# Staphylococcus aureus SAOUHSC_00707, Tagatose-6-phosphate kinase

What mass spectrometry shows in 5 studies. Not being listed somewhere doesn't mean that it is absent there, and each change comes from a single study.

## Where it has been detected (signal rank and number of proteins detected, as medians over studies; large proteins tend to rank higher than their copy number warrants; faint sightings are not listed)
- cultured cells; no. 840 of 1500 (5 studies, 270 to 1000)

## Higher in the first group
- ciprofloxacin-resistant vs ciprofloxacin-sensitive strain, both in TSB medium [ciprofloxacin-resistant Staphylococcus aureus (strain NCTC 8325 background) vs ciprofloxacin-sensitive Staphylococcus aureus (strain NCTC 8325 background)]: 2.4-fold (n=3)

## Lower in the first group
- A549 cell infection environment vs TSB medium [ciprofloxacin-resistant Staphylococcus aureus (strain NCTC 8325 background)]: 1.7-fold (n=3)
- A549 cell infection environment vs TSB medium [ciprofloxacin-sensitive Staphylococcus aureus (strain NCTC 8325 background)]: 2.5-fold (n=3)